## Anti-Flag affinity purification of StrepFlag-tagged DLL1 from E10.5 mouse embryos compared with untagged wild-type embryos

DLL1 is a membrane-bound Notch ligand that signals to neighbouring cells and is needed for somite patterning and many other developmental decisions. Here the endogenous Dll1 gene carried a small Strep/FLAG tag at its C-terminus. Lysates of whole embryonic day 10.5 embryos homozygous for the tagged allele were passed over anti-Flag beads, and the bound proteins were eluted with Flag peptide. The same purification from wild-type embryos, which have no tag, shows what binds the beads non-specifically.

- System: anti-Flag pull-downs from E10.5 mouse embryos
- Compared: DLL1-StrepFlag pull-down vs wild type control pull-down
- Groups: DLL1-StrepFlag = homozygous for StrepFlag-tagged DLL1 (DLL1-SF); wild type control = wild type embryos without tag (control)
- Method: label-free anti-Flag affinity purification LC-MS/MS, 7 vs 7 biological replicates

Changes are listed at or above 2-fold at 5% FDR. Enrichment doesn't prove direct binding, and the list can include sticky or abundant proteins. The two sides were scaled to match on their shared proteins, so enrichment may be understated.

Of 1756 proteins tested, 2 were enriched.

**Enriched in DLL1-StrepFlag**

| gene | accession | protein name | fold |
| --- | --- | --- | --- |
| Ina | P46660 | Alpha-internexin | 2.5× |

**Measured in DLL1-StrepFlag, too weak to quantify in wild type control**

| gene | protein id | protein | replicates detected |
| --- | --- | --- | --- |
| Dll1 | Q61483 | Delta-like protein 1 | 7/7 |

DLL1 itself was detected only in purifications from tagged embryos, so the bait was captured specifically. Alpha-internexin, a neuronal intermediate filament protein, was also enriched, at a modest level (about 2.5-fold); this could be a true partner or a non-specific contaminant. The tag partly impairs DLL1 function, and mice carrying it show vertebral defects, so the complexes come from a weakened form of the protein.